Kbtbd2 – Kelch repeat and BTB domain-containing protein 2, Mus musculus

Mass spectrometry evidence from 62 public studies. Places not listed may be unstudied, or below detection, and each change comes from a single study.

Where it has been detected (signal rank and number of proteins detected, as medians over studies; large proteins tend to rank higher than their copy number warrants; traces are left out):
- Hepa 1-6 cells	#1800 of 6100 (2 studies, 1100 to 2500)
- T-cell blasts	#1600 of 4100 (1 study)
- mini-oocytes	#2400 of 6000 (1 study)
- ML-1 cells	#2800 of 7000 (1 study)
- cerebral cortex	#3600 of 8600 (1 study)
- NIH-3T3 cells	#3200 of 6800 (2 studies, 1900 to 4500)
- neuroblastoma tumor	#3700 of 8200 (2 studies, 3200 to 4100)
- N9 microglia	#3200 of 6300 (1 study)
- midbrain	#3000 of 5100 (1 study)
- hypothalamus	#3500 of 7100 (3 studies, 3100 to 5000)
- subcutaneous adipose tissue	#4000 of 8700 (1 study)
- somites	#3800 of 7500 (1 study)
- CD8+ T cells	#3900 of 7400 (4 studies, 3300 to 5300)
- primary neurons	#4300 of 9200 (1 study)
- visceral adipose tissue	#4200 of 8700 (1 study)
- anterior presomitic mesoderm	#4000 of 7500 (1 study)
- hippocampus	#3500 of 5800 (3 studies, 1900 to 4200)
- posterior presomitic mesoderm	#3900 of 7400 (1 study)
- LLC cells	#3400 of 5500 (1 study)
- brain	#4200 of 7200 (10 studies, middle half 3900 to 4500)
- B16 cells	#3700 of 5600 (1 study)
- brown adipose tissue	#4500 of 7900 (1 study)
- thalamus	#4900 of 8800 (1 study)
- embryonic fibroblasts	#4400 of 6900 (6 studies, 2800 to 6300)
- striatum	#4400 of 7200 (4 studies, 3000 to 5100)
- kidney	#4300 of 6800 (1 study)
- MIN6 cells	#4800 of 8300 (1 study)
- NSC-34 cells	#4300 of 6300 (1 study)
- lung	#5200 of 9100 (3 studies, 4400 to 6200)
- IMG microglial cells	#5000 of 7700 (2 studies, 4700 to 5300)
- microglia	#4800 of 7200 (2 studies, 4700 to 4900)
- podocytes	#4900 of 7400 (1 study)
- hepatoma cells	#5400 of 8600 (1 study)
- glomeruli	#5800 of 9700 (1 study)
- C2C12 cells	#5000 of 7200 (1 study)
- T cells	#5100 of 7400 (1 study)
- kidney glomerulus	#5600 of 8800 (1 study)
- spinal cord macrophages	#5800 of 8400 (1 study)

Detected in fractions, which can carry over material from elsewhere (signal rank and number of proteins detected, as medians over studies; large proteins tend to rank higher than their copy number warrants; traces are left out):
- embryonic stem cells, chromatin	#990 of 7900 (1 study)

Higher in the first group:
- mouse embryonic stem cells (E14TG2a) differentiated towards epiblast-like cells; 72 h of epiblast-like cell induction vs untreated: 2.3x (n=4)

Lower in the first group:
- primary CD4+ T cells from mice transduced with an empty vector; CD3/CD28 activation for 48 h vs non-stimulated, empty vector: 2.6x (n=4)
- kidney of C57BL/6J mice; 4 weeks vs 1 week of age: 1.5x (n=10)

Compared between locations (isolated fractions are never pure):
- Mus musculus T-cell blasts; TIS vs parental cell lysate: 3.1x lower (n=3)
- Mus musculus T-cell blasts; exosomes vs parental cell lysate: 2.2x higher (n=3)
- Mus musculus T-cell blasts; exosomes vs parental cell lysate: quantified only in CD8 T cells (n=3)